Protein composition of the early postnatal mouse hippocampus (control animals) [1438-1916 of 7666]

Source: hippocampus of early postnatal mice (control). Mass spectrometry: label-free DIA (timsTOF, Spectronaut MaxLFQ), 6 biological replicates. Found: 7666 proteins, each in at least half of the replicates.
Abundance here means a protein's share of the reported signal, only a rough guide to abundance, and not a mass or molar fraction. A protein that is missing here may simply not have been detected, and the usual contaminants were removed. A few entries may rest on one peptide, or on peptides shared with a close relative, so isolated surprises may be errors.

Rank	Symbol	Protein	Share (%)
1438	Rab4a	Ras-related protein Rab-4A	0.013
1439	Nedd4l	HECT-type E3 ubiquitin transferase	0.013
1440	Nudt3	Diphosphoinositol polyphosphate phosphohydrolase 1	0.013
1441	Rbm39	RNA-binding protein 39	0.013
1442	Sh3gl1	Endophilin-A2	0.013
1443	Stx7	Syntaxin-7	0.013
1444	Wnk2	Non-specific serine/threonine protein kinase	0.013
1445	Gdpd1	Lysophospholipase D GDPD1	0.013
1446	Scamp1	Secretory carrier-associated membrane protein 1	0.013
1447	Golgb1	Golgi autoantigen, golgin subfamily b, macrogolgin 1	0.012
1448	Pepd	Xaa-Pro dipeptidase	0.012
1449	Isyna1	Inositol-3-phosphate synthase 1	0.012
1450	Cul1	Cullin-1	0.012
1451	Casp3	Caspase-3	0.012
1452	FAM120A	Constitutive coactivator of PPAR-gamma-like protein 1	0.012
1453	Ppm1h	Protein phosphatase 1H	0.012
1454	Tars3	Threonine--tRNA ligase 2, cytoplasmic	0.012
1455	Aimp1	Aminoacyl tRNA synthase complex-interacting multifunctional protein 1	0.012
1456	Gdap1	Ganglioside-induced differentiation-associated protein 1	0.012
1457	Afg3l2	Mitochondrial inner membrane m-AAA protease component AFG3L2	0.012
1458	Slc4a10	Sodium-driven chloride bicarbonate exchanger	0.012
1459	Fbxl16	F-box/LRR-repeat protein 16	0.012
1460	Lypla2	Acyl-protein thioesterase 2	0.012
1461	Nova1	RNA-binding protein Nova-1	0.012
1462	Ybx1	Y-box-binding protein 1	0.012
1463	Stoml2	Stomatin-like protein 2, mitochondrial	0.012
1464	Sub1	Activated RNA polymerase II transcriptional coactivator p15	0.012
1465	Cnpy2	Protein canopy homolog 2	0.012
1466	Mapk10	Stress-activated protein kinase JNK	0.012
1467	Ngef	Ephexin-1	0.012
1468	Fry	Protein furry homolog	0.012
1469	Rpl28	Large ribosomal subunit protein eL28	0.012
1470	Srsf4	Serine/arginine-rich splicing factor 4	0.012
1471	Tpd52l2	Tumor protein D54	0.012
1472	Akap12	A-kinase anchor protein 12	0.012
1473	Mprip	Myosin phosphatase Rho-interacting protein	0.012
1474	Pdap1	28 kDa heat- and acid-stable phosphoprotein	0.012
1475	Rabep1	Rab GTPase-binding effector protein 1	0.012
1476	Grm2	Metabotropic glutamate receptor 2	0.012
1477	Tp53bp1	TP53-binding protein 1	0.012
1478	Slc25a1	Tricarboxylate transport protein, mitochondrial	0.012
1479	Cops5	COP9 signalosome complex subunit 5	0.012
1480	Nos1	Nitric oxide synthase 1	0.012
1481	Me3	NADP-dependent malic enzyme, mitochondrial	0.012
1482	Qdpr	Dihydropteridine reductase	0.012
1483	Cacna1e	Voltage-dependent R-type calcium channel subunit alpha-1E	0.012
1484	Pdcd5	Programmed cell death protein 5	0.012
1485	Hip1	Huntingtin-interacting protein 1	0.012
1486	Prex1	Phosphatidylinositol 3,4,5-trisphosphate-dependent Rac exchanger 1 protein	0.012
1487	Camsap1	Calmodulin-regulated spectrin-associated protein 1	0.012
1488	Gad1	Glutamate decarboxylase 1	0.012
1489	Wbp2	WW domain-binding protein 2	0.012
1490	Vps52	Vacuolar protein sorting-associated protein 52 homolog	0.012
1491	Iqgap2	Ras GTPase-activating-like protein IQGAP2	0.012
1492	Mrpl12	Large ribosomal subunit protein bL12m	0.012
1493	Gorasp2	Golgi reassembly-stacking protein 2	0.012
1494	Hook3	Protein Hook homolog 3	0.012
1495	Ranbp2	E3 SUMO-protein ligase RanBP2	0.012
1496	Pde1b	Dual specificity calcium/calmodulin-dependent 3',5'-cyclic nucleotide phosphodiesterase 1B	0.012
1497	Lamc1	Laminin subunit gamma-1	0.012
1498	Gsr	Glutathione reductase, mitochondrial	0.012
1499	Txndc17	Thioredoxin domain-containing protein 17	0.012
1500	Ube2m	NEDD8-conjugating enzyme Ubc12	0.012
1501	Nedd8	Ubiquitin-like protein NEDD8	0.012
1502	Klc2	Kinesin light chain	0.012
1503	Usp15	Ubiquitin carboxyl-terminal hydrolase 15	0.012
1504	Plppr2	Phospholipid phosphatase-related protein type 2	0.012
1505	Glrx	Glutaredoxin-1	0.012
1506	Rpl36	Large ribosomal subunit protein eL36	0.012
1507	Vcam1	Vascular cell adhesion protein 1	0.012
1508	Rnmt	mRNA cap guanine-N(7) methyltransferase	0.012
1509	Srsf7	Serine/arginine-rich splicing factor 7	0.012
1510	Nlgn2	Neuroligin-2	0.012
1511	Rpl31	Large ribosomal subunit protein eL31	0.012
1512	Mlec	Malectin	0.012
1513	Sae1	SUMO-activating enzyme subunit 1	0.012
1514	Ppp1cb	Serine/threonine-protein phosphatase PP1-beta catalytic subunit	0.012
1515	Pitpnc1	Cytoplasmic phosphatidylinositol transfer protein 1	0.012
1516	Gm43738	Predicted gene 43738	0.012
1517	Macroh2a2	Core histone macro-H2A.2	0.012
1518	Vps11	Vacuolar protein sorting-associated protein 11 homolog	0.012
1519	Gatd3	Glutamine amidotransferase-like class 1 domain-containing protein 3, mitochondrial	0.012
1520	Asah1	Acid ceramidase	0.012
1521	Gatd1	Glutamine amidotransferase-like class 1 domain-containing protein 1	0.012
1522	Acsl1	Long-chain-fatty-acid--CoA ligase 1	0.012
1523	Mblac2	Acyl-coenzyme A thioesterase MBLAC2	0.012
1524	Nalf2	NALCN channel auxiliary factor 2	0.012
1525	Igsf21	Immunoglobulin superfamily member 21	0.012
1526	Necab2	N-terminal EF-hand calcium-binding protein 2	0.012
1527	Slc17a6	Vesicular glutamate transporter 2	0.012
1528	Cacybp	Calcyclin-binding protein	0.012
1529	Plppr3	Phospholipid phosphatase-related protein type 3	0.012
1530	Txndc5	Thioredoxin domain-containing protein 5	0.012
1531	Hcfc1	Host cell factor 1	0.012
1532	Rptor	Regulatory-associated protein of mTOR	0.012
1533	Pakap	Paralemmin A kinase anchor protein	0.012
1534	Qki	KH domain-containing RNA-binding protein QKI	0.012
1535	Atad1	Outer mitochondrial transmembrane helix translocase	0.012
1536	Dusp3	Dual specificity protein phosphatase 3	0.012
1537	Pfdn2	Prefoldin subunit 2	0.012
1538	Atp5if1	ATPase inhibitor, mitochondrial	0.012
1539	Prrc2c	Protein PRRC2C	0.012
1540	Ubap2l	Ubiquitin-associated protein 2-like	0.012
1541	Acox1	Peroxisomal acyl-coenzyme A oxidase 1	0.012
1542	Rab21	Ras-related protein Rab-21	0.011
1543	Arhgef12	Rho guanine nucleotide exchange factor 12	0.011
1544	Lcmt1	Leucine carboxyl methyltransferase 1	0.011
1545	Lrrc4b	Leucine-rich repeat-containing protein 4B	0.011
1546	Ablim1	Actin-binding LIM protein 1	0.011
1547	Tpd52	Tumor protein D52	0.011
1548	Cenpv	Centromere protein V	0.011
1549	Stat1	Signal transducer and activator of transcription	0.011
1550	Psmd9	26S proteasome non-ATPase regulatory subunit 9	0.011
1551	Npm1	Nucleophosmin	0.011
1552	Stxbp5l	Syntaxin-binding protein 5-like	0.011
1553	Sf3a1	Splicing factor 3A subunit 1	0.011
1554	Rnpep	Aminopeptidase B	0.011
1555	Pgap1	GPI inositol-deacylase	0.011
1556	Fam120c	Constitutive coactivator of PPAR-gamma-like protein 2	0.011
1557	Nploc4	Nuclear protein localization protein 4 homolog	0.011
1558	Cpne2	Copine-2	0.011
1559	Ppp4c	Serine/threonine-protein phosphatase 4 catalytic subunit	0.011
1560	Abcd3	ATP-binding cassette sub-family D member 3	0.011
1561	Dab2ip	Disabled homolog 2-interacting protein	0.011
1562	Aacs	Acetoacetyl-CoA synthetase	0.011
1563	Vat1l	Synaptic vesicle membrane protein VAT-1 homolog-like	0.011
1564	Vac14	Protein VAC14 homolog	0.011
1565	Gabbr1	Gamma-aminobutyric acid type B receptor subunit 1	0.011
1566	Prmt5	Protein arginine N-methyltransferase 5	0.011
1567	Atp9a	Probable phospholipid-transporting ATPase IIA	0.011
1568	Eml2	Echinoderm microtubule-associated protein-like 2	0.011
1569	Sri	Sorcin	0.011
1570	Cops3	COP9 signalosome complex subunit 3	0.011
1571	Eif2s3x	Eukaryotic translation initiation factor 2 subunit 3, X-linked	0.011
1572	Blvra	Biliverdin reductase A	0.011
1573	Coasy	Bifunctional coenzyme A synthase	0.011
1574	U2surp	U2 snRNP-associated SURP motif-containing protein	0.011
1575	Pycr3	Pyrroline-5-carboxylate reductase 3	0.011
1576	Usp4	Ubiquitin carboxyl-terminal hydrolase 4	0.011
1577	Abhd6	Monoacylglycerol lipase ABHD6	0.011
1578	G3bp1	Ras GTPase-activating protein-binding protein 1	0.011
1579	Spag9	C-Jun-amino-terminal kinase-interacting protein 4	0.011
1580	Arfgef2	Brefeldin A-inhibited guanine nucleotide-exchange protein 2	0.011
1581	Psmb3	Proteasome subunit beta type-3	0.011
1582	Enoph1	Enolase-phosphatase E1	0.011
1583	Naip1	Baculoviral IAP repeat-containing protein 1a	0.011
1584	Parp1	Poly [ADP-ribose] polymerase	0.011
1585	Vapb	Vesicle-associated membrane protein-associated protein B	0.011
1586	Cluh	Clustered mitochondria protein homolog	0.011
1587	Paip1	Polyadenylate-binding protein-interacting protein 1	0.011
1588	Armc6	Armadillo repeat-containing protein 6	0.011
1589	Mon2	Protein MON2 homolog	0.011
1590	Rbm14	RNA-binding protein 14	0.011
1591	Vps45	Vacuolar protein sorting-associated protein 45	0.011
1592	Igsf8	Immunoglobulin superfamily member 8	0.011
1593	Dlgap1	Disks large-associated protein 1	0.011
1594	Snrpg	Small nuclear ribonucleoprotein G	0.011
1595	Cdc37	Hsp90 co-chaperone Cdc37	0.011
1596	Tenm4	Teneurin-4	0.011
1597	Tcerg1	Transcription elongation regulator 1	0.011
1598	Psmd14	26S proteasome non-ATPase regulatory subunit 14	0.011
1599	Wrnip1	ATPase WRNIP1	0.011
1600	Trim9	E3 ubiquitin-protein ligase TRIM9	0.011
1601	Mia3	Transport and Golgi organization protein 1 homolog	0.011
1602	Psmd8	26S proteasome non-ATPase regulatory subunit 8	0.011
1603	Usp24	Ubiquitin carboxyl-terminal hydrolase 24	0.011
1604	Agrn	Agrin	0.011
1605	Mical3	[F-actin]-monooxygenase MICAL3	0.011
1606	Clint1	Clathrin interactor 1	0.011
1607	Anp32b	Acidic leucine-rich nuclear phosphoprotein 32 family member B	0.011
1608	Sms	Spermine synthase	0.011
1609	Trappc3	Trafficking protein particle complex subunit 3	0.011
1610	Pfdn1	Prefoldin subunit 1	0.011
1611	Zc2hc1a	Zinc finger C2HC domain-containing protein 1A	0.011
1612	Osbpl1a	Oxysterol-binding protein-related protein 1	0.011
1613	Ergic1	Endoplasmic reticulum-Golgi intermediate compartment protein 1	0.011
1614	Magi2	Membrane-associated guanylate kinase, WW and PDZ domain-containing protein 2	0.011
1615	Sik3	Serine/threonine-protein kinase SIK3	0.011
1616	Fbxo2	F-box only protein 2	0.011
1617	Endod1	Endonuclease domain-containing 1 protein	0.011
1618	Synpo	Synaptopodin	0.011
1619	Tnpo1	Transportin-1	0.011
1620	Camsap2	Calmodulin-regulated spectrin-associated protein 2	0.011
1621	H3-5/H3-3a	Histone H3.3C	0.011
1622	Timm44	Mitochondrial import inner membrane translocase subunit TIM44	0.011
1623	Plpbp	Pyridoxal phosphate homeostasis protein	0.011
1624	Gas7	Growth arrest-specific protein 7	0.011
1625	Ndufs6	NADH dehydrogenase [ubiquinone] iron-sulfur protein 6, mitochondrial	0.011
1626	Hdhd2	Haloacid dehalogenase-like hydrolase domain-containing protein 2	0.011
1627	Gad2	Glutamate decarboxylase 2	0.011
1628	Hmox2	Heme oxygenase 2	0.011
1629	Arhgap39	Rho GTPase-activating protein 39	0.011
1630	Eif4a3	Eukaryotic initiation factor 4A-III	0.011
1631	Top1	DNA topoisomerase 1	0.011
1632	Mccc2	Methylcrotonoyl-CoA carboxylase beta chain, mitochondrial	0.011
1633	Arf5	ADP-ribosylation factor 5	0.011
1634	Pitrm1	Presequence protease, mitochondrial	0.01
1635	Chchd3	MICOS complex subunit Mic19	0.01
1636	Gucy1a2	Guanylate cyclase	0.01
1637	Lrrc57	Leucine rich repeat containing 57	0.01
1638	Acsl4	Long-chain-fatty-acid--CoA ligase 4	0.01
1639	Nae1	NEDD8-activating enzyme E1 regulatory subunit	0.01
1640	Ewsr1	RNA-binding protein EWS	0.01
1641	Rab3gap2	Rab3 GTPase-activating protein non-catalytic subunit	0.01
1642	Nell2	Protein kinase C-binding protein NELL2	0.01
1643	Eif1	Eukaryotic translation initiation factor 1	0.01
1644	Mtx1	Metaxin-1	0.01
1645	Bcat1	Branched-chain-amino-acid aminotransferase	0.01
1646	Map2k2	Dual specificity mitogen-activated protein kinase kinase 2	0.01
1647	Tmem65	Transmembrane protein 65	0.01
1648	Slc1a4	Neutral amino acid transporter A	0.01
1649	Bphl	Serine hydrolase BPHL	0.01
1650	Plxnb1	Plexin-B1	0.01
1651	Slc32a1	Vesicular inhibitory amino acid transporter	0.01
1652	Ubxn6	UBX domain-containing protein 6	0.01
1653	Trim46	Tripartite motif-containing protein 46	0.01
1654	Uba3	NEDD8-activating enzyme E1 catalytic subunit	0.01
1655	Tmem35a	Novel acetylcholine receptor chaperone	0.01
1656	Ablim2	Actin-binding LIM protein 2	0.01
1657	Timm29	Mitochondrial import inner membrane translocase subunit Tim29	0.01
1658	Bckdha	2-oxoisovalerate dehydrogenase subunit alpha	0.01
1659	Acyp1	Acylphosphatase-1	0.01
1660	Hpcal1	Hippocalcin-like protein 1	0.01
1661	Nefh	Neurofilament heavy polypeptide	0.01
1662	Uba6	Ubiquitin-like modifier-activating enzyme 6	0.01
1663	Dync1i2	Cytoplasmic dynein 1 intermediate chain 2	0.01
1664	Pdxdc1	Pyridoxal-dependent decarboxylase domain-containing protein 1	0.01
1665	Cad	Multifunctional protein CAD	0.01
1666	Abcf1	ATP-binding cassette sub-family F member 1	0.01
1667	Ptms	Parathymosin	0.01
1668	Phactr1	Phosphatase and actin regulator 1	0.01
1669	Wdfy3	WD repeat and FYVE domain-containing protein 3	0.01
1670	Iqsec2	IQ motif and SEC7 domain-containing protein 2	0.01
1671	Itgb1	Integrin beta-1	0.01
1672	Camsap3	Calmodulin-regulated spectrin-associated protein 3	0.01
1673	Myg1	MYG1 exonuclease	0.01
1674	Eif3g	Eukaryotic translation initiation factor 3 subunit G	0.01
1675	Srsf2	Serine/arginine-rich splicing factor 2	0.01
1676	Kit	Mast/stem cell growth factor receptor Kit	0.01
1677	Capns1	Calpain small subunit 1	0.01
1678	Exoc2	Exocyst complex component 2	0.01
1679	Gspt2	Eukaryotic peptide chain release factor GTP-binding subunit ERF3B	0.01
1680	Mvk	Mevalonate kinase	0.01
1681	Tomm22	Mitochondrial import receptor subunit TOM22 homolog	0.01
1682	Stt3a	Dolichyl-diphosphooligosaccharide--protein glycosyltransferase subunit STT3A	0.01
1683	Ptprf	Receptor-type tyrosine-protein phosphatase F	0.01
1684	Mff	Mitochondrial fission factor	0.01
1685	Dip2a	Disco-interacting protein 2 homolog A	0.0099
1686	Robo2	Roundabout homolog 2	0.0099
1687	Ntrk2	BDNF/NT-3 growth factors receptor	0.0099
1688	Purb	Transcriptional regulator protein Pur-beta	0.0099
1689	Sec22b	Vesicle-trafficking protein SEC22b	0.0099
1690	Prkaca	cAMP-dependent protein kinase catalytic subunit alpha	0.0099
1691	E0CYV9	Uncharacterized protein C4orf54 homolog	0.0099
1692	Sec23ip	SEC23-interacting protein	0.0098
1693	Tbcd	Tubulin-specific chaperone D	0.0098
1694	Cc2d1a	Coiled-coil and C2 domain-containing protein 1A	0.0098
1695	Kpna3	Importin subunit alpha-4	0.0098
1696	Shisa7	Protein shisa-7	0.0098
1697	Cracd	Capping protein-inhibiting regulator of actin dynamics	0.0098
1698	Slk	STE20-like serine/threonine-protein kinase	0.0098
1699	Aldh9a1	4-trimethylaminobutyraldehyde dehydrogenase	0.0098
1700	Sorbs1	Sorbin and SH3 domain-containing protein 1	0.0098
1701	Ndufb3	NADH dehydrogenase [ubiquinone] 1 beta subcomplex subunit 3	0.0098
1702	Lrrc40	Leucine-rich repeat-containing protein 40	0.0098
1703	Sorl1	Sortilin-related receptor	0.0098
1704	Cul5	Cullin-5	0.0098
1705	Hectd1	E3 ubiquitin-protein ligase HECTD1	0.0098
1706	Fkbp8	Peptidyl-prolyl cis-trans isomerase FKBP8	0.0097
1707	Pck2	Phosphoenolpyruvate carboxykinase [GTP], mitochondrial	0.0097
1708	Mthfd1l	Monofunctional C1-tetrahydrofolate synthase, mitochondrial	0.0097
1709	Ppp2r5b	Serine/threonine-protein phosphatase 2A 56 kDa regulatory subunit beta isoform	0.0097
1710	Ppp6r2	Serine/threonine-protein phosphatase 6 regulatory subunit 2	0.0097
1711	Cuta	Protein CutA	0.0097
1712	Hagh	Hydroxyacylglutathione hydrolase, mitochondrial	0.0097
1713	Pabpc4	Polyadenylate-binding protein	0.0097
1714	Psmb5	Proteasome subunit beta type-5	0.0097
1715	Acss2	Acetyl-coenzyme A synthetase, cytoplasmic	0.0097
1716	Armc1	Armadillo repeat-containing protein 1	0.0097
1717	Rab6a	Ras-related protein Rab-6A	0.0097
1718	Eif4h	Eukaryotic translation initiation factor 4H	0.0097
1719	Nrp1	Neuropilin-1	0.0097
1720	Fbxo41	F-box only protein 41	0.0096
1721	Tom1	Target of Myb1 membrane trafficking protein	0.0096
1722	Cops8	COP9 signalosome complex subunit 8	0.0096
1723	Nup93	Nuclear pore complex protein Nup93	0.0096
1724	Cops6	COP9 signalosome complex subunit 6	0.0096
1725	Prickle2	Prickle-like protein 2	0.0096
1726	Asl	Argininosuccinate lyase	0.0096
1727	Exoc1	Exocyst complex component 1	0.0096
1728	Uqcr10	Cytochrome b-c1 complex subunit 9	0.0096
1729	Pdcd6	Programmed cell death protein 6	0.0096
1730	Snrnp70	U1 small nuclear ribonucleoprotein 70 kDa	0.0096
1731	Nrp2	Neuropilin-2	0.0096
1732	Psme2	Proteasome activator complex subunit 2	0.0096
1733	Anapc2	Anaphase-promoting complex subunit 2	0.0096
1734	Chd4	Chromodomain-helicase-DNA-binding protein 4	0.0096
1735	Prrt1	Proline-rich transmembrane protein 1	0.0095
1736	Slc1a3	Excitatory amino acid transporter 1	0.0095
1737	Cox6c	Cytochrome c oxidase subunit 6C	0.0095
1738	Isoc1	Isochorismatase domain-containing protein 1	0.0095
1739	Mtch1	Mitochondrial carrier homolog 1	0.0095
1740	Dynll2	Dynein light chain 2, cytoplasmic	0.0095
1741	Trappc9	Trafficking protein particle complex subunit 9	0.0095
1742	Lmtk3	Serine/threonine-protein kinase LMTK3	0.0095
1743	Nck2	Cytoplasmic protein NCK2	0.0095
1744	Acsf2	Medium-chain acyl-CoA ligase ACSF2, mitochondrial	0.0095
1745	Numa1	Nuclear mitotic apparatus protein 1	0.0095
1746	Shtn1	Shootin-1	0.0095
1747	Atp1b3	Sodium/potassium-transporting ATPase subunit beta-3	0.0095
1748	Nebl	LIM zinc-binding domain-containing Nebulette	0.0094
1749	Ampd2	AMP deaminase 2	0.0094
1750	Ppfia4	Liprin-alpha 4	0.0094
1751	Arfgef1	Brefeldin A-inhibited guanine nucleotide-exchange protein 1	0.0094
1752	Eif3j1/Eif3j2	Eukaryotic translation initiation factor 3 subunit J-A	0.0094
1753	Osbpl8	Oxysterol-binding protein-related protein 8	0.0094
1754	Ankfy1	Rabankyrin-5	0.0094
1755	Dgkg	Diacylglycerol kinase gamma	0.0094
1756	Xpo7	Exportin-7	0.0094
1757	Slc25a18	Mitochondrial glutamate carrier 2	0.0094
1758	Fech	Ferrochelatase, mitochondrial	0.0094
1759	Epn2	Epsin-2	0.0094
1760	Kbtbd11	Kelch repeat and BTB domain-containing protein 11	0.0094
1761	Rap1gap2	Rap1 GTPase-activating protein 2	0.0094
1762	Plcl2	Inactive phospholipase C-like protein 2	0.0094
1763	Exoc8	Exocyst complex component 8	0.0094
1764	Gsk3a	Glycogen synthase kinase-3 alpha	0.0094
1765	Fhl1	Four and a half LIM domains protein 1	0.0094
1766	Exoc5	Exocyst complex component 5	0.0094
1767	Pfas	Phosphoribosylformylglycinamidine synthase	0.0094
1768	Src	Proto-oncogene tyrosine-protein kinase Src	0.0094
1769	Plcg1	1-phosphatidylinositol 4,5-bisphosphate phosphodiesterase gamma-1	0.0094
1770	Ephb3	Ephrin type-B receptor 3	0.0093
1771	Mcu	Calcium uniporter protein, mitochondrial	0.0093
1772	Uqcr11	Cytochrome b-c1 complex subunit 10	0.0093
1773	Dcc	Netrin receptor DCC	0.0093
1774	Vps50	Syndetin	0.0093
1775	Gabbr2	Gamma-aminobutyric acid type B receptor subunit 2	0.0093
1776	Drg2	Developmentally-regulated GTP-binding protein 2	0.0093
1777	Atp13a1	Endoplasmic reticulum transmembrane helix translocase	0.0093
1778	Lnpk	Endoplasmic reticulum junction formation protein lunapark	0.0093
1779	Herc1	HECT and RLD domain-containing E3 ubiquitin protein ligase family member 1	0.0093
1780	Ufd1	Ubiquitin recognition factor in ER-associated degradation protein 1	0.0093
1781	Tprg1l	Tumor protein p63-regulated gene 1-like protein	0.0093
1782	Crip2	Cysteine-rich protein 2	0.0092
1783	Vbp1	Prefoldin subunit 3	0.0092
1784	Slc39a10	Zinc transporter ZIP10	0.0092
1785	Sacm1l	Phosphatidylinositol-3-phosphatase SAC1	0.0092
1786	Mtco1	Cytochrome c oxidase subunit 1	0.0092
1787	Wdr48	WD repeat-containing protein 48	0.0092
1788	Vti1b	Vesicle transport through interaction with t-SNAREs 1B homolog	0.0092
1789	Nmt2	Glycylpeptide N-tetradecanoyltransferase 2	0.0092
1790	Ahcyl1	S-adenosylhomocysteine hydrolase-like protein 1	0.0092
1791	Golga1	Golgin subfamily A member 1	0.0091
1792	Dip2b	Disco-interacting protein 2 homolog B	0.0091
1793	Lzic	Protein LZIC	0.0091
1794	Vps13c	Intermembrane lipid transfer protein VPS13C	0.0091
1795	Ppp6r3	Serine/threonine-protein phosphatase 6 regulatory subunit 3	0.0091
1796	Dnajc5	DnaJ homolog subfamily C member 5	0.0091
1797	Srpk2	SRSF protein kinase 2	0.0091
1798	Rps21	Small ribosomal subunit protein eS21	0.0091
1799	Fahd2a	Oxaloacetate tautomerase Fahd2a, mitochondrial	0.0091
1800	Agap3	Arf-GAP with GTPase, ANK repeat and PH domain-containing protein 3	0.009
1801	Lman2	Vesicular integral-membrane protein VIP36	0.009
1802	Unc13a	Protein unc-13 homolog A	0.009
1803	Ptprn2	Receptor-type tyrosine-protein phosphatase N2	0.009
1804	Mapk8ip3	C-Jun-amino-terminal kinase-interacting protein 3	0.009
1805	Vwa8	von Willebrand factor A domain-containing protein 8	0.009
1806	Rap2b	Ras-related protein Rap-2b	0.009
1807	Pcdh9	Protocadherin 9	0.009
1808	Rabl6	Rab-like protein 6	0.009
1809	Dip2c	Dip2c protein	0.009
1810	Igsf3	Immunoglobulin superfamily member 3	0.009
1811	Csnk1d	Casein kinase I isoform delta	0.0089
1812	Tenm1	Teneurin-1	0.0089
1813	Atg7	Ubiquitin-like modifier-activating enzyme ATG7	0.0089
1814	Hectd3	E3 ubiquitin-protein ligase HECTD3	0.0089
1815	Ube3c	Ubiquitin-protein ligase E3C	0.0089
1816	Rbbp9	Serine hydrolase RBBP9	0.0089
1817	Hsd17b12	Very-long-chain 3-oxoacyl-CoA reductase	0.0089
1818	Cyp51a1	Lanosterol 14-alpha demethylase	0.0089
1819	Pdpk1	3-phosphoinositide-dependent protein kinase 1	0.0089
1820	Synrg	Synergin gamma	0.0089
1821	Oxsr1	Serine/threonine-protein kinase OSR1	0.0089
1822	Rhot1	Mitochondrial Rho GTPase 1	0.0088
1823	Snrpa1	U2 small nuclear ribonucleoprotein A'	0.0088
1824	Rangap1	Ran GTPase-activating protein 1	0.0088
1825	Gria3	Glutamate receptor 3	0.0088
1826	Srp68	Signal recognition particle subunit SRP68	0.0088
1827	Hdgfl3	Hepatoma-derived growth factor-related protein 3	0.0088
1828	Clvs1	Clavesin-1	0.0088
1829	Brsk1	Serine/threonine-protein kinase BRSK1	0.0088
1830	Msn	Moesin	0.0088
1831	Sugp2	SURP and G-patch domain-containing protein 2	0.0087
1832	Alad	Delta-aminolevulinic acid dehydratase	0.0087
1833	Gpsm1	G-protein-signaling modulator 1	0.0087
1834	Matn4	Matrilin-4	0.0087
1835	Gm45808	Predicted gene 45808	0.0087
1836	Gk	Glycerol kinase	0.0087
1837	Ccdc6	Coiled-coil domain-containing protein 6	0.0087
1838	Coro2b	Coronin-2B	0.0087
1839	Gfm1	Elongation factor G, mitochondrial	0.0087
1840	Purg	Purine-rich element-binding protein gamma	0.0087
1841	Limch1	LIM and calponin homology domains-containing protein 1	0.0087
1842	Gng12	Guanine nucleotide-binding protein G(I)/G(S)/G(O) subunit gamma-12	0.0087
1843	Slc25a13	Electrogenic aspartate/glutamate antiporter SLC25A13, mitochondrial	0.0087
1844	Adgrb1	Adhesion G protein-coupled receptor B1	0.0087
1845	Timm50	Mitochondrial import inner membrane translocase subunit TIM50	0.0086
1846	Serbp1	SERPINE1 mRNA-binding protein 1	0.0086
1847	Apc	Adenomatosis polyposis coli	0.0086
1848	Sarnp	SAP domain-containing ribonucleoprotein	0.0086
1849	Plch2	Phosphoinositide phospholipase C	0.0086
1850	Ralgapa1	Ral GTPase-activating protein subunit alpha-1	0.0086
1851	Rnf214	RING finger protein 214	0.0085
1852	Setd3	Actin-histidine N-methyltransferase	0.0085
1853	Fnbp1l	Formin-binding protein 1-like	0.0085
1854	Ppp1r12a	Protein phosphatase 1 regulatory subunit 12A	0.0085
1855	Adcy9	Adenylate cyclase type 9	0.0085
1856	Gpc4	Glypican-4	0.0085
1857	Safb2	Scaffold attachment factor B2	0.0085
1858	Serpinb6	Serpin B6	0.0085
1859	Apex1	DNA repair nuclease/redox regulator APEX1	0.0085
1860	Atcay	Caytaxin	0.0085
1861	Gm20521	Predicted gene 20521	0.0085
1862	Apeh	Acylamino-acid-releasing enzyme	0.0085
1863	Chchd6	MICOS complex subunit Mic25	0.0085
1864	Ahnak	AHNAK nucleoprotein (desmoyokin)	0.0085
1865	Daam1	Disheveled-associated activator of morphogenesis 1	0.0085
1866	Rnf14	E3 ubiquitin-protein ligase RNF14	0.0085
1867	Actr10	Actin-related protein 10	0.0085
1868	Tagln2	Transgelin-2	0.0084
1869	Impact	Protein IMPACT	0.0084
1870	Crat	Carnitine O-acetyltransferase	0.0084
1871	Vps4b	Vacuolar protein sorting-associated protein 4B	0.0084
1872	Acot13	Acyl-coenzyme A thioesterase 13	0.0084
1873	Flnb	Filamin-B	0.0084
1874	Impdh2	Inosine-5'-monophosphate dehydrogenase 2	0.0084
1875	Cope	Coatomer subunit epsilon	0.0084
1876	Eif5b	Eukaryotic translation initiation factor 5B	0.0084
1877	Zzef1	Zinc finger ZZ-type and EF-hand domain-containing protein 1	0.0084
1878	Pcyox1	Prenylcysteine oxidase 1	0.0084
1879	Arpc1b	Actin-related protein 2/3 complex subunit 1B	0.0084
1880	Tmed9	Transmembrane emp24 domain-containing protein 9	0.0084
1881	Rpl32	Large ribosomal subunit protein eL32	0.0083
1882	Agpat4	1-acyl-sn-glycerol-3-phosphate acyltransferase delta	0.0083
1883	Mvd	Diphosphomevalonate decarboxylase	0.0083
1884	Hsdl1	Inactive hydroxysteroid dehydrogenase-like protein 1	0.0083
1885	Ube4b	Ubiquitin conjugation factor E4 B	0.0083
1886	Ppp1r1a	Protein phosphatase 1 regulatory subunit 1A	0.0083
1887	Grm7	Metabotropic glutamate receptor 7	0.0083
1888	Q8C3W1	Uncharacterized protein C1orf198 homolog	0.0083
1889	Mccc1	Methylcrotonoyl-CoA carboxylase subunit alpha, mitochondrial	0.0083
1890	Arfip2	Arfaptin-2	0.0083
1891	Eif4b	Eukaryotic translation initiation factor 4B	0.0083
1892	Xpo5	Exportin-5	0.0083
1893	Nid1	Nidogen-1	0.0083
1894	Mtmr7	Phosphatidylinositol-3-phosphate phosphatase MTMR7	0.0083
1895	Mmut	Methylmalonyl-CoA mutase, mitochondrial	0.0083
1896	Llgl1	Lethal(2) giant larvae protein homolog 1	0.0083
1897	Plxnc1	Plexin-C1	0.0083
1898	Usp47	Ubiquitin carboxyl-terminal hydrolase 47	0.0083
1899	Agfg1	Arf-GAP domain and FG repeat-containing protein 1	0.0082
1900	Exoc3	Exocyst complex component 3	0.0082
1901	Snrpd1	Small nuclear ribonucleoprotein Sm D1	0.0082
1902	Synpr	Synaptoporin	0.0082
1903	Bles03	UPF0696 protein C11orf68 homolog	0.0082
1904	Slc38a3	Sodium-coupled neutral amino acid transporter 3	0.0082
1905	Ephb2	Ephrin type-B receptor 2	0.0082
1906	Has1	Hyaluronan synthase 1	0.0082
1907	Cpd	Carboxypeptidase D	0.0082
1908	Rufy2	RUN and FYVE domain-containing protein 2	0.0082
1909	Camk1d	Calcium/calmodulin-dependent protein kinase type 1D	0.0082
1910	Fxyd6	FXYD domain-containing ion transport regulator 6	0.0082
1911	Tmx3	Protein disulfide-isomerase TMX3	0.0082
1912	Cnn3	Calponin-3	0.0082
1913	Tmem132a	Transmembrane protein 132A	0.0082
1914	Thnsl1	Threonine synthase-like 1	0.0082
1915	Camk1	Calcium/calmodulin-dependent protein kinase type 1	0.0082
1916	Fxr1	RNA-binding protein FXR1	0.0081